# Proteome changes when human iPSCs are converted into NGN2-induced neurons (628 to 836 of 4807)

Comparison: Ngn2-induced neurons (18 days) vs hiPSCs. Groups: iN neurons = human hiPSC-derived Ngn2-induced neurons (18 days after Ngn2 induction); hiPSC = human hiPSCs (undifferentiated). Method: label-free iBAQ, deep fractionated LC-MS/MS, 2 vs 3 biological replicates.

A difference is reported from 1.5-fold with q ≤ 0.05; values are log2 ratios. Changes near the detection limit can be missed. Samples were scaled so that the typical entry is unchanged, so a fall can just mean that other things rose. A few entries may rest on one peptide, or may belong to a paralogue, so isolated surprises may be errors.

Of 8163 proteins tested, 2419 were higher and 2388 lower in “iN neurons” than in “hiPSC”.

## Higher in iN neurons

| gene | accession | name | log2 ratio |
| --- | --- | --- | --- |
| SNCG | O76070 | Gamma-synuclein | +4.6 |
| ETNK2 | Q9NVF9 | Ethanolamine kinase 2 | +4.6 |
| KCNB2 | Q92953 | Potassium voltage-gated channel subfamily B member 2 | +4.6 |
| MROH1 | Q8NDA8 | Maestro heat-like repeat-containing protein family member 1 | +4.6 |
| DCXR | Q7Z4W1 | L-xylulose reductase | +4.6 |
| HEPACAM | Q14CZ8 | Hepatic and glial cell adhesion molecule | +4.6 |
| CTNND2 | Q9UQB3 | Catenin delta-2 | +4.6 |
| GATD1 | Q8NB37 | Glutamine amidotransferase-like class 1 domain-containing protein 1 | +4.6 |
| NACAD | O15069 | NAC-alpha domain-containing protein 1 | +4.6 |
| OSBPL5 | Q9H0X9 | Oxysterol-binding protein-related protein 5 | +4.6 |
| RAD54L2 | Q9Y4B4 | Helicase ARIP4 | +4.6 |
| SCUBE3 | Q8IX30 | Signal peptide, CUB and EGF-like domain-containing protein 3 | +4.6 |
| ASIC1 | P78348 | Acid-sensing ion channel 1 | +4.6 |
| SYNGR1 | O43759 | Synaptogyrin-1 | +4.6 |
| STMN4 | Q9H169 | Stathmin-4 | +4.6 |
| TBC1D9 | Q6ZT07 | TBC1 domain family member 9 | +4.6 |
| SV2B | Q7L1I2 | Synaptic vesicle glycoprotein 2B | +4.5 |
| MPP3 | Q13368 | MAGUK p55 subfamily member 3 | +4.5 |
| AGAP3 | Q96P47 | Arf-GAP with GTPase, ANK repeat and PH domain-containing protein 3 | +4.5 |
| SMARCA2 | P51531 | SWI/SNF-related matrix-associated actin-dependent regulator of chromatin subfamily A member 2 | +4.5 |
| CACNA2D3 | Q8IZS8 | Voltage-dependent calcium channel subunit alpha-2/delta-3 | +4.5 |
| ATP13A2 | Q9NQ11 | Polyamine-transporting ATPase 13A2 | +4.5 |
| PACS2 | Q86VP3 | Phosphofurin acidic cluster sorting protein 2 | +4.5 |
| APLP1 | P51693 | Amyloid beta precursor like protein 1 | +4.5 |
| PLCB1 | Q9NQ66 | 1-phosphatidylinositol 4,5-bisphosphate phosphodiesterase beta-1 | +4.5 |
| PLCL1 | Q15111 | Inactive phospholipase C-like protein 1 | +4.5 |
| JMJD6 | Q6NYC1 | Bifunctional arginine demethylase and lysyl-hydroxylase JMJD6 | +4.5 |
| GPD1L | Q8N335 | Glycerol-3-phosphate dehydrogenase 1-like protein | +4.5 |
| LPGAT1 | Q92604 | Acyl-CoA:lysophosphatidylglycerol acyltransferase 1 | +4.5 |
| SEMA7A | O75326 | Semaphorin-7A | +4.5 |
| NCAN | O14594 | Neurocan core protein | +4.5 |
| OPTN | Q96CV9 | Optineurin | +4.5 |
| GABRA3 | P34903 | Gamma-aminobutyric acid receptor subunit alpha-3 | +4.5 |
| TBC1D10B | Q4KMP7 | TBC1 domain family member 10B | +4.5 |
| SUN2 | Q9UH99 | SUN domain-containing protein 2 | +4.5 |
| MAP1B | P46821 | Microtubule-associated protein 1B | +4.5 |
| KCNAB2 | Q13303 | Voltage-gated potassium channel subunit beta-2 | +4.5 |
| TNC | P24821 | Tenascin | +4.5 |
| SEPTIN3 | Q9UH03 | Neuronal-specific septin-3 | +4.5 |
| ARG1 | P05089 | Arginase-1 | +4.4 |
| STX12 | Q86Y82 | Syntaxin-12 | +4.4 |
| SIAE | Q9HAT2 | Sialate O-acetylesterase | +4.4 |
| TMEM65 | Q6PI78 | Transmembrane protein 65 | +4.4 |
| UNC5C | O95185 | Netrin receptor UNC5C | +4.4 |
| MRC2 | Q9UBG0 | C-type mannose receptor 2 | +4.4 |
| SLC25A46 | Q96AG3 | Mitochondrial outer membrane protein SLC25A46 | +4.4 |
| PCDHGB6 | Q9Y5F9 | Protocadherin gamma-B6 | +4.4 |
| LYZ | P61626 | Lysozyme C | +4.4 |
| ADGRG2 | Q8IZP9 | Adhesion G-protein coupled receptor G2 | +4.4 |
| NR2C2 | P49116 | Nuclear receptor subfamily 2 group C member 2 | +4.4 |
| CACNB1 | Q02641 | Voltage-dependent L-type calcium channel subunit beta-1 | +4.4 |
| NYAP1 | Q6ZVC0 | Neuronal tyrosine-phosphorylated phosphoinositide-3-kinase adapter 1 | +4.4 |
| CBARP | Q8N350 | Voltage-dependent calcium channel beta subunit-associated regulatory protein | +4.4 |
| GSTM2 | P28161 | Glutathione S-transferase Mu 2 | +4.4 |
| TMLHE | Q9NVH6 | Trimethyllysine dioxygenase, mitochondrial | +4.4 |
| SULT4A1 | Q9BR01 | Sulfotransferase 4A1 | +4.4 |
| CRACD | Q6ZU35 | Capping protein-inhibiting regulator of actin dynamics | +4.4 |
| DPYD | Q12882 | Dihydropyrimidine dehydrogenase [NADP(+)] | +4.4 |
| BSN | Q9UPA5 | Protein bassoon | +4.4 |
| HECTD4 | Q9Y4D8 | Probable E3 ubiquitin-protein ligase HECTD4 | +4.4 |
| SCN2A | Q99250 | Sodium channel protein type 2 subunit alpha | +4.4 |
| ATP1B1 | P05026 | Sodium/potassium-transporting ATPase subunit beta-1 | +4.4 |
| DNAAF9 | Q5TEA3 | Dynein axonemal assembly factor 9 | +4.4 |
| SLC25A17 | O43808 | Peroxisomal membrane protein PMP34 | +4.3 |
| COL6A3 | P12111 | Collagen alpha-3(VI) chain | +4.3 |
| MAP1A | P78559 | Microtubule-associated protein 1A | +4.3 |
| GABBR1 | Q9UBS5 | Gamma-aminobutyric acid type B receptor subunit 1 | +4.3 |
| ADAM22 | Q9P0K1 | Disintegrin and metalloproteinase domain-containing protein 22 | +4.3 |
| LPCAT2 | Q7L5N7 | Lysophosphatidylcholine acyltransferase 2 | +4.3 |
| DPP6 | P42658 | A-type potassium channel modulatory protein DPP6 | +4.3 |
| SRGAP1 | Q7Z6B7 | SLIT-ROBO Rho GTPase-activating protein 1 | +4.3 |
| PDGFRB | P09619 | Platelet-derived growth factor receptor beta | +4.3 |
| NAXD | Q8IW45 | ATP-dependent (S)-NAD(P)H-hydrate dehydratase | +4.3 |
| FLNC | Q14315 | Filamin-C | +4.3 |
| MAP7D2 | Q96T17 | MAP7 domain-containing protein 2 | +4.3 |
| CRMP1 | Q14194 | Dihydropyrimidinase-related protein 1 | +4.3 |
| GPC1 | P35052 | Glypican-1 | +4.3 |
| ABHD6 | Q9BV23 | Monoacylglycerol lipase ABHD6 | +4.3 |
| SRR | Q9GZT4 | Serine racemase | +4.3 |
| ACSL6 | Q9UKU0 | Long-chain-fatty-acid--CoA ligase 6 | +4.3 |
| PLXNC1 | O60486 | Plexin-C1 | +4.3 |
| NDRG1 | Q92597 | Protein NDRG1 | +4.3 |
| TRIM3 | O75382 | Tripartite motif-containing protein 3 | +4.3 |
| CDH13 | P55290 | Cadherin-13 | +4.2 |
| RAB1A | P62820 | Ras-related protein Rab-1A | +4.2 |
| SCRN1 | Q12765 | Secernin-1 | +4.2 |
| MAPK8IP2 | Q13387 | C-Jun-amino-terminal kinase-interacting protein 2 | +4.2 |
| NMT2 | O60551 | Glycylpeptide N-tetradecanoyltransferase 2 | +4.2 |
| GDPD5 | Q8WTR4 | Glycerophosphodiester phosphodiesterase domain-containing protein 5 | +4.2 |
| LGI2 | Q8N0V4 | Leucine-rich repeat LGI family member 2 | +4.2 |
| ZC2HC1A | Q96GY0 | Zinc finger C2HC domain-containing protein 1A | +4.2 |
| BRSK2 | Q8IWQ3 | Serine/threonine-protein kinase BRSK2 | +4.2 |
| CLTB | P09497 | Clathrin light chain B | +4.2 |
| MVP | Q14764 | Major vault protein | +4.2 |
| CAB39L | Q9H9S4 | Calcium-binding protein 39-like | +4.2 |
| GNAI1 | P63096 | Guanine nucleotide-binding protein G(i) subunit alpha-1 | +4.2 |
| ABLIM3 | O94929 | Actin-binding LIM protein 3 | +4.2 |
| AGAP1 | Q9UPQ3 | Arf-GAP with GTPase, ANK repeat and PH domain-containing protein 1 | +4.2 |
| PLXNA4 | Q9HCM2 | Plexin-A4 | +4.2 |
| RTN4RL2 | Q86UN3 | Reticulon-4 receptor-like 2 | +4.2 |
| MAP2 | P11137 | Microtubule-associated protein 2 | +4.2 |
| DDHD1 | Q8NEL9 | Phospholipase DDHD1 | +4.2 |
| PLEKHM2 | Q8IWE5 | Pleckstrin homology domain-containing family M member 2 | +4.2 |
| SLC12A5 | Q9H2X9 | Solute carrier family 12 member 5 | +4.2 |

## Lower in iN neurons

| gene name | accession | description | log2 ratio |
| --- | --- | --- | --- |
| DNAAF2 | Q9NVR5 | Protein kintoun | -3.6 |
| CNN1 | P51911 | Calponin-1 | -3.6 |
| GRB7 | Q14451 | Growth factor receptor-bound protein 7 | -3.5 |
| PRIM1 | P49642 | DNA primase small subunit | -3.5 |
| MMP14 | P50281 | Matrix metalloproteinase-14 | -3.5 |
| HEXIM1 | O94992 | Protein HEXIM1 | -3.5 |
| PARP12 | Q9H0J9 | Protein mono-ADP-ribosyltransferase PARP12 | -3.5 |
| TTC14 | Q96N46 | Tetratricopeptide repeat protein 14 | -3.5 |
| SFRP2 | Q96HF1 | Secreted frizzled-related protein 2 | -3.5 |
| SEPTIN10 | Q9P0V9 | Septin-10 | -3.5 |
| FAM83D | Q9H4H8 | Protein FAM83D | -3.5 |
| CDCA8 | Q53HL2 | Borealin | -3.5 |
| GCNT2 | Q8N0V5 | N-acetyllactosaminide beta-1,6-N-acetylglucosaminyl-transferase | -3.5 |
| CNN2 | Q99439 | Calponin-2 | -3.5 |
| DEF6 | Q9H4E7 | Differentially expressed in FDCP 6 homolog | -3.5 |
| EAPP | Q56P03 | E2F-associated phosphoprotein | -3.5 |
| NASP | P49321 | Nuclear autoantigenic sperm protein | -3.5 |
| HACD1 | B0YJ81 | Very-long-chain (3R)-3-hydroxyacyl-CoA dehydratase 1 | -3.5 |
| HSD11B2 | P80365 | 11-beta-hydroxysteroid dehydrogenase type 2 | -3.5 |
| PYCARD | Q9ULZ3 | Apoptosis-associated speck-like protein containing a CARD | -3.5 |
| ZCRB1 | Q8TBF4 | Zinc finger CCHC-type and RNA-binding motif-containing protein 1 | -3.5 |
| PSRC1 | Q6PGN9 | Proline/serine-rich coiled-coil protein 1 | -3.5 |
| KIF1C | O43896 | Kinesin-like protein KIF1C | -3.5 |
| DESI2 | Q9BSY9 | Deubiquitinase DESI2 | -3.5 |
| ANXA3 | P12429 | Annexin A3 | -3.5 |
| GSDMD | P57764 | Gasdermin-D | -3.4 |
| SCD | O00767 | Stearoyl-CoA desaturase | -3.4 |
| RIOX2 | Q8IUF8 | Ribosomal oxygenase 2 | -3.4 |
| POLR3H | Q9Y535 | DNA-directed RNA polymerase III subunit RPC8 | -3.4 |
| STK26 | Q9P289 | Serine/threonine-protein kinase 26 | -3.4 |
| H2AC21 | Q8IUE6 | Histone H2A type 2-B | -3.4 |
| KIF20B | Q96Q89 | Kinesin-like protein KIF20B | -3.4 |
| C1RL | Q9NZP8 | Complement C1r subcomponent-like protein | -3.4 |
| TRIM11 | Q96F44 | E3 ubiquitin-protein ligase TRIM11 | -3.4 |
| DDX11L8 | A8MPP1 | Putative ATP-dependent DNA helicase DDX11-like protein 8 | -3.4 |
| LTV1 | Q96GA3 | Protein LTV1 homolog | -3.4 |
| BTD | P43251 | Biotinidase | -3.4 |
| KIF11 | P52732 | Kinesin-like protein KIF11 | -3.4 |
| TMEM242 | Q9NWH2 | Transmembrane protein 242 | -3.4 |
| FGFR1 | P11362 | Fibroblast growth factor receptor 1 | -3.4 |
| CCN2 | P29279 | CCN family member 2 | -3.4 |
| AAGAB | Q6PD74 | Alpha- and gamma-adaptin-binding protein p34 | -3.4 |
| CEP290 | O15078 | Centrosomal protein of 290 kDa | -3.4 |
| FEM1A | Q9BSK4 | Protein fem-1 homolog A | -3.4 |
| GINS3 | Q9BRX5 | DNA replication complex GINS protein PSF3 | -3.4 |
| MIS18A | Q9NYP9 | Protein Mis18-alpha | -3.3 |
| TOB2 | Q14106 | Protein Tob2 | -3.3 |
| CENPF | P49454 | Centromere protein F | -3.3 |
| MTFR1 | Q15390 | Mitochondrial fission regulator 1 | -3.3 |
| MAD2L1BP | Q15013 | MAD2L1-binding protein | -3.3 |
| SEC24D | O94855 | Protein transport protein Sec24D | -3.3 |
| CLSPN | Q9HAW4 | Claspin | -3.3 |
| SEMA6A | Q9H2E6 | Semaphorin-6A | -3.3 |
| PCYT1B | Q9Y5K3 | Choline-phosphate cytidylyltransferase B | -3.3 |
| FAM124A | Q86V42 | Protein FAM124A | -3.3 |
| LIN28A | Q9H9Z2 | Protein lin-28 homolog A | -3.3 |
| PSME3 | P61289 | Proteasome activator complex subunit 3 | -3.3 |
| EIF2D | P41214 | Eukaryotic translation initiation factor 2D | -3.3 |
| SET | Q01105 | Protein SET | -3.3 |
| SLC29A1 | Q99808 | Equilibrative nucleoside transporter 1 | -3.3 |
| TCN2 | P20062 | Transcobalamin-2 | -3.3 |
| PINX1 | Q96BK5 | PIN2/TERF1-interacting telomerase inhibitor 1 | -3.3 |
| ZNF587B | E7ETH6 | Zinc finger protein 587B | -3.3 |
| PDLIM7 | Q9NR12 | PDZ and LIM domain protein 7 | -3.3 |
| CDCA7 | Q9BWT1 | Cell division cycle-associated protein 7 | -3.3 |
| CBS | P35520 | Cystathionine beta-synthase | -3.3 |
| PDE5A | O76074 | cGMP-specific 3',5'-cyclic phosphodiesterase | -3.3 |
| SALL2 | Q9Y467 | Sal-like protein 2 | -3.3 |
| UACA | Q9BZF9 | Uveal autoantigen with coiled-coil domains and ankyrin repeats | -3.3 |
| ARHGAP10 | A1A4S6 | Rho GTPase-activating protein 10 | -3.3 |
| POLD3 | Q15054 | DNA polymerase delta subunit 3 | -3.3 |
| NANOGP8 | Q6NSW7 | Homeobox protein NANOGP8 | -3.3 |
| MLLT10 | P55197 | Protein AF-10 | -3.3 |
| SSC4D | Q8WTU2 | Scavenger receptor cysteine-rich domain-containing group B protein | -3.3 |
| GALNT17 | Q6IS24 | Polypeptide N-acetylgalactosaminyltransferase 17 | -3.2 |
| USP44 | Q9H0E7 | Ubiquitin carboxyl-terminal hydrolase 44 | -3.2 |
| UBE2S | Q16763 | Ubiquitin-conjugating enzyme E2 S | -3.2 |
| HAUS1 | Q96CS2 | HAUS augmin-like complex subunit 1 | -3.2 |
| CALD1 | Q05682 | Caldesmon | -3.2 |
| CCNB1 | P14635 | G2/mitotic-specific cyclin-B1 | -3.2 |
| MIPOL1 | Q8TD10 | Mirror-image polydactyly gene 1 protein | -3.2 |
| BPIFA1 | Q9NP55 | BPI fold-containing family A member 1 | -3.2 |
| RRP15 | Q9Y3B9 | RRP15-like protein | -3.2 |
| RAD54B | Q9Y620 | DNA repair and recombination protein RAD54B | -3.2 |
| FAN1 | Q9Y2M0 | Fanconi-associated nuclease 1 | -3.2 |
| JMJD1C | Q15652 | Probable JmjC domain-containing histone demethylation protein 2C | -3.2 |
| MGST1 | P10620 | Microsomal glutathione S-transferase 1 | -3.2 |
| USP28 | Q96RU2 | Ubiquitin carboxyl-terminal hydrolase 28 | -3.2 |
| CDC7 | O00311 | Cell division cycle 7-related protein kinase | -3.2 |
| COX19 | Q49B96 | Cytochrome c oxidase assembly protein COX19 | -3.2 |
| DHFR | P00374 | Dihydrofolate reductase | -3.2 |
| B3GNT7 | Q8NFL0 | UDP-GlcNAc:betaGal beta-1,3-N-acetylglucosaminyltransferase 7 | -3.2 |
| LARP4 | Q71RC2 | La-related protein 4 | -3.2 |
| SHMT1 | P34896 | Serine hydroxymethyltransferase, cytosolic | -3.2 |
| TRIML2 | Q8N7C3 | Probable E3 ubiquitin-protein ligase TRIML2 | -3.2 |
| NTHL1 | P78549 | Endonuclease III-like protein 1 | -3.2 |
| NACA | E9PAV3 | Nascent polypeptide-associated complex subunit alpha, muscle-specific form | -3.2 |
| BUB1B | O60566 | Mitotic checkpoint serine/threonine-protein kinase BUB1 beta | -3.2 |
| FGD5 | Q6ZNL6 | FYVE, RhoGEF and PH domain-containing protein 5 | -3.2 |
| PODXL | O00592 | Podocalyxin | -3.2 |
| FBRSL1 | Q9HCM7 | Fibrosin-1-like protein | -3.2 |
| CHURC1 | Q8WUH1 | Protein Churchill | -3.2 |
| LPAR2 | Q9HBW0 | Lysophosphatidic acid receptor 2 | -3.2 |
| SS18 | Q15532 | Protein SSXT | -3.2 |
| MARCHF7 | Q9H992 | E3 ubiquitin-protein ligase MARCHF7 | -3.2 |